# Arabidopsis thaliana DWA2 (WD repeat-containing protein DWA2)

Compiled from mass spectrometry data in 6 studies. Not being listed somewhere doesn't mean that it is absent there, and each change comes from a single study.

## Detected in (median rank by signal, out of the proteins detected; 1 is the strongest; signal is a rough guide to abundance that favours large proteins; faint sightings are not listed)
• root — rank 4000 of 7300 (2 studies)
• seedling — rank 3800 of 6100 (1 study)

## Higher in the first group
• Arabidopsis thaliana Col-0 plants | nitrogen starvation vs control with nitrogen | 3.4x (n=4)

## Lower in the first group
• whole seedlings of Arabidopsis thaliana Col-0 grown 3 days in the dark | 96 h white light vs 0 h (etiolated) | 8.9x (n=3)
• Arabidopsis thaliana plants | carbon starvation vs control with carbon, in atg8 nine-gene mutant | 1.5x (n=4)

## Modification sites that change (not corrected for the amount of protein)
• K162 ubiquitination (K-ε-GG) (Q6NPN9): 10-day-old Arabidopsis thaliana seedlings | dexamethasone (10 µM, 6 h, VND7 induction) vs mock, in VND7-VP16-GR line | 27x higher (n=4)